**Danio rerio septin15 (Septin) [A0A0R4IN26]**

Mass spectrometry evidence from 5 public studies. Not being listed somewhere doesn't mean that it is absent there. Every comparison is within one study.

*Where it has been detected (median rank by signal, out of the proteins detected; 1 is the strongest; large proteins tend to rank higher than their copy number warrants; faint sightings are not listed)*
• telencephalon	#380 of 700 (1 study)
• PAC2 cells	#1800 of 6400 (1 study)
• sperm	#1700 of 4700 (1 study)
• endothelial cells	#1300 of 2000 (1 study)
• liver	#2600 of 5200 (1 study)

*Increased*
• zebrafish PAC2 embryonic cell line cultured cells | day 28 (late stationary phase) vs day 4 (early exponential phase) | 2x (n=3)
• zebrafish PAC2 embryonic cell line cultured cells | day 18 (early stationary phase) vs day 7 (mid-exponential phase) | 1.9x (n=3)